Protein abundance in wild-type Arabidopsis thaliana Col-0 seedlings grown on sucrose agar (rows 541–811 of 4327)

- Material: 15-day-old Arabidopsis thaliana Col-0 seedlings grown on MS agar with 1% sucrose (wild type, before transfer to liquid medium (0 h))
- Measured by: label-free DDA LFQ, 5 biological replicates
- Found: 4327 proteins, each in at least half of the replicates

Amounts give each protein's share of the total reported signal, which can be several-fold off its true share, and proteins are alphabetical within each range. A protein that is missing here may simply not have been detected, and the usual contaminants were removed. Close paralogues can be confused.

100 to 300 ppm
- AAC2 – ADP,ATP carrier protein 2, mitochondrial
- ABCE2 – ABC transporter E family member 2
- ACBP6 – Acyl-CoA-binding domain-containing protein 6
- accD – Acetyl-coenzyme A carboxylase carboxyl transferase subunit beta, chloroplastic
- ADK1 – Adenosine kinase 1
- AIG2B – Protein AIG2 B
- ALB3 – Inner membrane protein ALBINO3, chloroplastic
- ALDH2C4 – Aldehyde dehydrogenase family 2 member C4
- ALDH5F1 – Succinate-semialdehyde dehydrogenase, mitochondrial
- ALS – Acetolactate synthase, chloroplastic
- AMC4 – Metacaspase-4
- AMY3 – Alpha-amylase 3, chloroplastic
- AOC2 – Allene oxide cyclase 2, chloroplastic
- APT1 – Adenine phosphoribosyltransferase 1, chloroplastic
- ASN2 – Asparagine synthetase [glutamine-hydrolyzing] 2
- At1g04170 – protein-synthesizing GTPase
- At1g06690 – Uncharacterized oxidoreductase At1g06690, chloroplastic
- At1g12230 – transaldolase
- At1g12800 – Uncharacterized protein At1g12800
- AT1G15140
- At1g32220 – Uncharacterized protein At1g32220, chloroplastic
- At1g42960 – Inner membrane localized protein
- AT1G45201
- At1g52510 – (thale cress) hypothetical protein
- At1g66430 – Probable fructokinase-6, chloroplastic
- At1g67280 – Probable lactoylglutathione lyase, chloroplastic
- At1g68590 – Small ribosomal subunit protein cS23z
- At1g70820 – phosphoglucomutase (alpha-D-glucose-1,6-bisphosphate-dependent)
- At1g73110 – Ribulose bisphosphate carboxylase/oxygenase activase, chloroplastic
- At1g73230 – Nascent polypeptide-associated complex subunit beta
- At1g74260 – Probable phosphoribosylformylglycinamidine synthase, chloroplastic/mitochondrial
- AT1G74910
- At1g76160 – Pectinesterase, putative
- At1g78850 – EP1-like glycoprotein 3
- At2g19940 – Probable N-acetyl-gamma-glutamyl-phosphate reductase, chloroplastic
- At2g20360 – NADH dehydrogenase [ubiquinone] 1 alpha subcomplex subunit 9, mitochondrial
- At2g21250 – NAD(P)-linked oxidoreductase superfamily protein
- At2g27680 – At2g27680/F15K20.22
- At2g32240 – At2g32240/F22D22.1
- At2g33210 – Chaperonin CPN60-like 1, mitochondrial
- At2g44640 – Expressed protein
- At2g44920 – Thylakoid lumenal 15 kDa protein 1, chloroplastic
- At3g02200 – Eukaryotic translation initiation factor 3 subunit M
- At3g02730 – Thioredoxin F1, chloroplastic
- At3g08030 – Uncharacterized protein At3g08030
- At3g11710 – Lysine--tRNA ligase, cytoplasmic
- At3g13860 – Chaperonin CPN60-like 2, mitochondrial
- At3g20820 – Leucine-rich repeat-containing N-terminal plant-type domain-containing protein
- At3g23600 – Dienelactone hydrolase domain-containing protein
- At3g24170 – Glutathione reductase, cytosolic
- At3g26450 – Major latex protein, putative
- At3g49470 – Nascent polypeptide-associated complex subunit alpha-like protein 2
- AT3G52230
- At3g62120 – Proline--tRNA ligase, cytoplasmic
- At3g63540 – Thylakoid lumenal 19 kDa protein, chloroplastic
- At4g01870 – TolB protein-like protein
- At4g10300 – (S)-ureidoglycine aminohydrolase cupin domain-containing protein
- At4g10320 – Isoleucine--tRNA ligase, cytoplasmic
- At4g10480 – Nascent polypeptide-associated complex subunit alpha-like protein 4
- At4g15545 – Uncharacterized protein At4g15545
- At4g22670 – FAM10 family protein At4g22670
- At4g27700 – Rhodanese-like domain-containing protein 14, chloroplastic
- At4g30010 – AT4g30010/F6G3_40
- At4g37300 – (thale cress) hypothetical protein
- At4g38220 – N-acyl-aliphatic-L-amino acid amidohydrolase
- At4g39970 – Haloacid dehalogenase-like hydrolase domain-containing protein At4g39970
- At5g02890 – HXXXD-type acyl-transferase family protein
- AT5G03880
- At5g07030 – Peptidase A1 domain-containing protein
- AT5G08050
- AT5G13420
- At5g13450 – ATP synthase subunit O, mitochondrial
- At5g13980 – Probable alpha-mannosidase At5g13980
- At5g14260 – Uncharacterized protein At5g14260
- AT5G19820
- At5g24690 – Uncharacterized protein At5g24690
- At5g25754 – Eukaryotic translation initiation factor 3 subunit L
- At5g27470 – Serine--tRNA ligase, cytoplasmic
- At5g47030 – ATP synthase subunit delta', mitochondrial
- At5g66530 – glucose-6-phosphate 1-epimerase
- ATP4 – ATP synthase protein MI25
- BCCP1 – Biotin carboxyl carrier protein of acetyl-CoA carboxylase 1, chloroplastic
- BGLU44 – Beta-glucosidase 44
- BIG5 – Brefeldin A-inhibited guanine nucleotide-exchange protein 5
- BTR1 – Protein BTR1
- CAD4 – Cinnamyl alcohol dehydrogenase 4
- CBSX3 – CBS domain-containing protein CBSX3, mitochondrial
- CCD1 – Carotenoid 9,10(9',10')-cleavage dioxygenase 1
- CCOAOMT1 – Caffeoyl-CoA O-methyltransferase 1
- CCT1 – T-complex protein 1 subunit alpha
- CCT2 – T-complex protein 1 subunit beta
- CCT3 – T-complex protein 1 subunit gamma
- CCT4 – T-complex protein 1 subunit delta
- CCT5 – T-complex protein 1 subunit epsilon
- CCT7 – T-complex protein 1 subunit eta
- CDC48A – Cell division control protein 48 homolog A
- CIP1 – COP1-interactive protein 1
- clpP1 – Chloroplastic ATP-dependent Clp protease proteolytic subunit 1
- CLPP3 – ATP-dependent Clp protease proteolytic subunit 3, chloroplastic
- CLPR1 – ATP-dependent Clp protease proteolytic subunit-related protein 1, chloroplastic
- CLPR2 – ATP-dependent Clp protease proteolytic subunit-related protein 2, chloroplastic
- CLPR3 – ATP-dependent Clp protease proteolytic subunit-related protein 3, chloroplastic
- CLPR4 – ATP-dependent Clp protease proteolytic subunit-related protein 4, chloroplastic
- CLPT1 – ATP-dependent Clp protease ATP-binding subunit CLPT1, chloroplastic
- CLPT2 – ATP-dependent Clp protease ATP-binding subunit CLPT2, chloroplastic
- COR47 – Dehydrin COR47
- CORI3 – Cystine lyase CORI3
- CSY4 – Citrate synthase 4, mitochondrial
- CYP37 – Peptidyl-prolyl cis-trans isomerase CYP37, chloroplastic
- CYP71B12 – Cytochrome P450 71B12
- CYP73A5 – Trans-cinnamate 4-monooxygenase
- CYTB5-E – Cytochrome b5 isoform E
- DHS2 – Phospho-2-dehydro-3-deoxyheptonate aldolase 2, chloroplastic
- DIT2-1 – Dicarboxylate transporter 2.1, chloroplastic
- DRP1A – Phragmoplastin DRP1A
- E1 ALPHA – Pyruvate dehydrogenase E1 component subunit alpha-1, mitochondrial
- EDD1 – Glycine--tRNA ligase, chloroplastic/mitochondrial 2
- EIF(ISO)4G1 – Eukaryotic translation initiation factor isoform 4G-1
- EMB1467 – NADH dehydrogenase [ubiquinone] iron-sulfur protein 1, mitochondrial
- FAB2 – Stearoyl-[acyl-carrier-protein] 9-desaturase 7, chloroplastic
- FBA3 – Fructose-bisphosphate aldolase 3, chloroplastic
- FKBP13 – Peptidyl-prolyl cis-trans isomerase FKBP13, chloroplastic
- FKBP16-3 – Peptidyl-prolyl cis-trans isomerase FKBP16-3, chloroplastic
- FKBP16-4 – Peptidyl-prolyl cis-trans isomerase FKBP16-4, chloroplastic
- FLU – Protein FLUORESCENT IN BLUE LIGHT, chloroplastic
- FOLD2 – Bifunctional protein FolD 2
- FTSH1 – ATP-dependent zinc metalloprotease FTSH 1, chloroplastic
- FTSH11 – ATP-dependent zinc metalloprotease FTSH 11, chloroplastic/mitochondrial
- FUM1 – Fumarate hydratase 1, mitochondrial
- GAPC2 – Glyceraldehyde-3-phosphate dehydrogenase GAPC2, cytosolic
- GATB – Glutamyl-tRNA(Gln) amidotransferase subunit B, chloroplastic/mitochondrial
- GDH2 – Glutamate dehydrogenase 2
- GLP1 – Germin-like protein subfamily 3 member 1
- GLYR2 – Glyoxylate/succinic semialdehyde reductase 2, chloroplastic
- GPX1 – Phospholipid hydroperoxide glutathione peroxidase 1, chloroplastic
- GRF2 – 14-3-3-like protein GF14 omega
- GRF3 – 14-3-3-like protein GF14 psi
- GRF4 – 14-3-3-like protein GF14 phi
- GRXS16 – Bifunctional monothiol glutaredoxin-S16, chloroplastic
- GSA1 – Glutamate-1-semialdehyde 2,1-aminomutase 1, chloroplastic
- GSH2 – Glutathione synthetase, chloroplastic
- GSL-OH – Probable 2-oxoacid dependent dioxygenase
- GSTF6 – Glutathione S-transferase F6
- GSTU5 – Glutathione S-transferase U5
- GWD3 – Phosphoglucan, water dikinase, chloroplastic
- HEME1 – Uroporphyrinogen decarboxylase 1, chloroplastic
- HISN8 – Histidinol dehydrogenase, chloroplastic
- HSP70-10 – Heat shock 70 kDa protein 10, mitochondrial
- IBI1 – Aspartate--tRNA ligase 2, cytoplasmic
- ISPH – 4-hydroxy-3-methylbut-2-enyl diphosphate reductase, chloroplastic
- JAL35 – Jacalin-related lectin 35
- KAB1 – Probable voltage-gated potassium channel subunit beta
- LEC – Lectin-like protein LEC
- LIL3.1 – Light-harvesting complex-like protein 3 isotype 1, chloroplastic
- MAD1 – Mitotic spindle checkpoint protein MAD1
- MBD10 – Methyl-CpG-binding domain-containing protein 10
- MP3 – Probable steroid-binding protein 3
- MSR4 – Peptide methionine sulfoxide reductase A4, chloroplastic
- NAA15 – N-terminal acetyltransferase A complex auxiliary subunit NAA15
- NAP1;2 – Nucleosome assembly protein 1;2
- NCL – Sodium/calcium exchanger NCL
- NEET – CDGSH iron-sulfur domain-containing protein NEET
- NIA2 – Nitrate reductase [NADH] 2
- NIT3 – Nitrilase 3
- NSF – Vesicle-fusing ATPase
- OPR1 – 12-oxophytodienoate reductase 1
- OST48 – Dolichyl-diphosphooligosaccharide--protein glycosyltransferase 48 kDa subunit
- OVA6 – Proline--tRNA ligase, chloroplastic/mitochondrial
- PAB1/PAB2 – Proteasome subunit alpha type-2-A
- PAB2 – Polyadenylate-binding protein 2
- PAB8 – Polyadenylate-binding protein 8
- PAC1 – Proteasome subunit alpha type-4-A
- PAE7 – Pectin acetylesterase 7
- PAP12 – Probable plastid-lipid-associated protein 12, chloroplastic
- PAP13 – Probable plastid-lipid-associated protein 13, chloroplastic
- PAP4 – Probable plastid-lipid-associated protein 4, chloroplastic
- PAP8 – Probable plastid-lipid-associated protein 8, chloroplastic
- PATL4 – Patellin-4
- PBA1 – Proteasome subunit beta type-6
- PBF1 – Proteasome subunit beta type-1
- PDIL1-2 – Protein disulfide isomerase-like 1-2
- PDIL1-4 – Protein disulfide isomerase-like 1-4
- PER12 – Peroxidase 12
- PGD2 – 6-phosphogluconate dehydrogenase, decarboxylating 2
- PIP1-2 – Aquaporin PIP1-2
- PIP2-7 – Aquaporin PIP2-7
- PKP2 – Plastidial pyruvate kinase 2
- PMM – Phosphomannomutase
- PNSB2 – Photosynthetic NDH subunit of subcomplex B 2, chloroplastic
- PNSL1 – Photosynthetic NDH subunit of lumenal location 1, chloroplastic
- PNSL5 – Photosynthetic NDH subunit of lumenal location 5, chloroplastic
- PPI1 – Proton pump-interactor 1
- PPOX1 – Protoporphyrinogen oxidase 1, chloroplastic
- PRF2 – Profilin-2
- PRXIIB – Peroxiredoxin-2B
- psaD1 – Photosystem I reaction center subunit II-1, chloroplastic
- PSRP5 – Large ribosomal subunit protein cL37
- PUMP1 – Mitochondrial uncoupling protein 1
- PYD1 – Dihydropyrimidine dehydrogenase (NADP(+)), chloroplastic
- RAF1.2 – Rubisco accumulation factor 1.2, chloroplastic
- RCCR – Red chlorophyll catabolite reductase, chloroplastic
- RER4 – Protein RETICULATA-RELATED 4, chloroplastic
- RGGB – RGG repeats nuclear RNA binding protein B
- RH15 – DEAD-box ATP-dependent RNA helicase 56
- RPL10A – Large ribosomal subunit protein uL16z
- RPL10AB – Large ribosomal subunit protein uL1y
- RPL13AB – Large ribosomal subunit protein uL13y
- RPL17 – Large ribosomal subunit protein bL17c
- rpl22 – Large ribosomal subunit protein uL22c
- RPL22B – Large ribosomal subunit protein eL22z
- RPL27C – Large ribosomal subunit protein eL27x
- RPL28C – Large ribosomal subunit protein eL28y
- RPL31C/RPL31B/RPL31A – Large ribosomal subunit protein eL31x
- RPL35A/RPL35C – Large ribosomal subunit protein uL29z
- RPL6A – Large ribosomal subunit protein eL6z
- RPL8A – Large ribosomal subunit protein uL2z
- RPN2 – Dolichyl-diphosphooligosaccharide--protein glycosyltransferase subunit 2
- RPN5A – 26S proteasome non-ATPase regulatory subunit 12 homolog A
- RPN6 – 26S proteasome non-ATPase regulatory subunit 11 homolog
- RPN7 – 26S proteasome non-ATPase regulatory subunit 6 homolog
- RPP0B/RPP0A – Large ribosomal subunit protein uL10y
- RPS10 – Small ribosomal subunit protein uS10c
- RPS10B – Small ribosomal subunit protein eS10y
- rps11 – Small ribosomal subunit protein uS11c
- RPS15AA – Small ribosomal subunit protein uS8z/uS8w
- RPS16-1 – Small ribosomal subunit protein bS16cy
- RPS16C/RPS16B – Small ribosomal subunit protein uS9x
- rps18 – Small ribosomal subunit protein bS18c
- rps19 – Small ribosomal subunit protein uS19c
- RPS20A – Small ribosomal subunit protein uS10z/uS10x
- RPS23B/RPS23A – Small ribosomal subunit protein uS12y
- RPS24A – Small ribosomal subunit protein eS24z
- RPS27AC/RPS27AB/RPS27AA – Ubiquitin-ribosomal protein eS31x fusion protein
- RPS28A – Small ribosomal subunit protein eS28z/eS28y
- RPS5A – Small ribosomal subunit protein uS7z
- RPS7A – Small ribosomal subunit protein eS7z
- RPS7B – Small ribosomal subunit protein eS7y
- RPS7C – Small ribosomal subunit protein eS7x
- RPT1A – 26S proteasome regulatory subunit 7 homolog A
- RPT2A/RPT2B – 26S proteasome regulatory subunit 4 homolog A
- RPT3 – 26S proteasome regulatory subunit 6B homolog
- RPT5A/RPT5B – 26S proteasome regulatory subunit 6A homolog A
- SBP2 – Selenium-binding protein 2
- SDH – Sorbitol dehydrogenase
- SEC31B – Protein transport protein SEC31 homolog B
- SFGH – S-formylglutathione hydrolase
- SOQ1 – Protein SUPPRESSOR OF QUENCHING 1, chloroplastic
- SPP – Stromal processing peptidase, chloroplastic
- SSU1 – 3-isopropylmalate dehydratase small subunit 1
- STIC2 – Nucleoid-associated protein At2g24020, chloroplastic
- SYNC1 – Asparagine--tRNA ligase, cytoplasmic 1
- SYT1 – Synaptotagmin-1
- TGG3 – Putative myrosinase 3
- THRRS – Threonine--tRNA ligase, mitochondrial 1
- TIC40 – Protein TIC 40, chloroplastic
- TIF3E1 – Eukaryotic translation initiation factor 3 subunit E
- TIF3F1 – Eukaryotic translation initiation factor 3 subunit F
- TIF3I1 – Eukaryotic translation initiation factor 3 subunit I
- TL17 – Thylakoid lumenal 17.4 kDa protein, chloroplastic
- TSN1 – Ribonuclease TUDOR 1
- TSN2 – Ribonuclease TUDOR 2
- TUBB2 – Tubulin beta-2 chain
- TWN2 – Valine--tRNA ligase, mitochondrial 1
- UBA1 – Ubiquitin-activating enzyme E1 1
- UGP1 – UTP--glucose-1-phosphate uridylyltransferase 1
- UPP – Uracil phosphoribosyltransferase, chloroplastic
- VDE1 – Violaxanthin de-epoxidase, chloroplastic
- VHA-a3 – V-type proton ATPase subunit a3
- VHA-H – V-type proton ATPase subunit H
- YCF54 – Protein YCF54, chloroplastic
- ZDS1 – Zeta-carotene desaturase, chloroplastic/chromoplastic